Homo sapiens ADGRE2 – Adhesion G protein-coupled receptor E2

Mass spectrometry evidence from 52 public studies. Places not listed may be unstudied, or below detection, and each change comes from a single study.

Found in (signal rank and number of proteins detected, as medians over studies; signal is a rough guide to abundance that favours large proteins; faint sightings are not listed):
- adipose tissue mast cells [#1300 of 3000 (1 study)]
- skin mast cells [#1400 of 2900 (1 study)]
- iPSC-derived macrophages [#2500 of 7200 (2 studies, 2100 to 2800)]
- monocytes [#1900 of 3000 (1 study)]
- blood neutrophils [#2300 of 4300 (4 studies, 2100 to 2800)]
- TEX cells [#2900 of 6800 (1 study)]
- monocyte-derived macrophages [#2800 of 5800 (5 studies, 2500 to 3400)]
- OCI-AML3 cells [#2600 of 4300 (1 study)]
- SEM cells [#3600 of 8100 (1 study)]
- T-ALL cells [#3900 of 7500 (1 study)]
- THP-1 macrophages [#3300 of 4900 (3 studies, 3300 to 3400)]
- K562 cells [#3800 of 6100 (2 studies, 3000 to 4500)]
- HL-60 cells [#3700 of 5900 (1 study)]
- head and neck squamous cell carcinoma tumor [#4800 of 9200 (1 study)]
- THP-1 cells [#4200 of 6300 (2 studies, 4200 to 4300)]
- leukemic stem/progenitor cells [#4900 of 7800 (1 study)]
- microglia [#4700 of 7200 (1 study)]
- SW620 cells [#4800 of 7200 (2 studies, 4500 to 5100)]
- PSN1 cells [#5400 of 8900 (1 study)]
- cholangiocytes [#5000 of 7500 (1 study)]
- HCT116 cells [#5400 of 8300 (3 studies, 3500 to 5600)]
- colorectal tumor [#5400 of 8000 (2 studies, 4100 to 6600)]
- mobilized peripheral blood CD34+ cells [#5800 of 8300 (1 study)]

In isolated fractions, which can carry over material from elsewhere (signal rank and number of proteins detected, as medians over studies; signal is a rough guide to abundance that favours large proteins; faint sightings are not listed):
- TOM-1 cells, cell surface [#260 of 2300 (1 study)]
- EBV B lymphoblastoid cells, cell surface [#640 of 2700 (1 study)]
- SEM cells, cell surface [#700 of 2400 (1 study)]

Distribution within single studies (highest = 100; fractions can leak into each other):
- TOM-1 cells cell surface 100, EBV B lymphoblastoid cells cell surface 30, SEM cells cell surface 19, REH cells cell surface 16, down to BV-173 cells cell surface 1
- RPMI-8402 cells 100, TMD5 cells 55, ALL-PO cells 46, Kasumi-10 cells 46, down to COG-LL-402h cells 1

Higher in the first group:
- leukocyte adhesion deficiency vs healthy [purified blood neutrophil granulocytes from humans]: 1.8x (n=3)
- 7 days storage vs immediate processing, citrate tube [large extracellular vesicles isolated from blood plasma of healthy adults]: quantified only in Citrate 7 d (n=3)
- sodium butyrate (0.5 mM, 5 days) vs undifferentiated [human HL-60 clone 15 cells]: 5.8x (n=4)
- sodium butyrate plus IL-5 (5 days) vs undifferentiated [human HL-60 clone 15 cells]: 6.8x (n=4)
- 10 µM DUBTAC A1 (48 h) vs DMSO [human Huh7 cells]: 2.6x (n=3)
- ATP6V1E1 knockdown vs non-targeting control [lysosomes isolated by Lyso-IP from human K562 CRISPRi cells (total lysosomal extract)]: 1.4x (n=3)
- differentiation day 3 (72 h) vs proliferating myoblasts (day -1) [immortalized human KM155C25 skeletal muscle satellite cells]: 1.5x (n=3)
- differentiation day 4 (96 h) vs proliferating myoblasts (day -1) [immortalized human KM155C25 skeletal muscle satellite cells]: 1.8x (n=3)
- 100 nM crenolanib vs DMSO control [extracellular vesicles secreted by human MOLM-14 acute myeloid leukemia cells]: 1.5x (n=3)
- 10 nM crenolanib plus 50 nM HPI-1 vs DMSO control [extracellular vesicles secreted by human MOLM-14 acute myeloid leukemia cells]: 1.4x (n=3)
- CTCF degradation by IAA (24 h) vs untreated [human SEM B-cell acute lymphoblastic leukemia cells carrying an auxin-inducible degron on CTCF]: 1.8x (n=3)
- CTCF degradation by IAA (48 h) vs untreated [human SEM B-cell acute lymphoblastic leukemia cells carrying an auxin-inducible degron on CTCF]: 2.2x (n=3)
- DOT1L inhibitor vs DMSO [human SU-DHL-6 diffuse large B cell lymphoma cells]: 2.2x (n=4)
- DOT1L inhibitor plus EZH2 inhibitor vs DMSO [human SU-DHL-6 diffuse large B cell lymphoma cells]: 2.5x (n=4)
- SW620 vs SW480 cells [human SW620 colorectal adenocarcinoma cells vs human SW480 colorectal adenocarcinoma cells]: 1.3x (n=3)
- PMA-differentiated M0 macrophages vs undifferentiated THP-1 monocytes [PMA-differentiated human THP-1 macrophages vs human THP-1 cells]: 4.2x (n=3)
- prostratin vs untreated [human U1 promonocytic cells latently infected with HIV-1]: 1.8x (n=3)

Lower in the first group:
- adrenocortical tumour vs normal adrenal tissue [adrenal gland tissue from children]: 1.8x (n=32)
- IFNα2a vs untreated [cell surface-enriched proteins from primary human CD14+ monocytes cultured overnight]: 1.4x (n=5)
- CB039 (24 h) vs DMSO [human HCT-116 colon cancer cells]: 1.6x (n=4)
- palbociclib (7 days) vs DMSO [serum-free culture medium of human MDA-MB-231 breast cancer cells]: 1.5x (n=3)
- JNJ-64619178 plus indisulam (96 h) vs DMSO [human PSN1 pancreatic cancer cells]: 3.8x (n=8)

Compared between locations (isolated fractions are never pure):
- cultured fibroblasts vs cultured keratinocytes [Homo sapiens]: quantified only in fibroblasts (n=5)
- RS4;11 B-ALL cells vs EBV B lymphoblastoid cells [Homo sapiens cell surface]: 17x lower (n=3)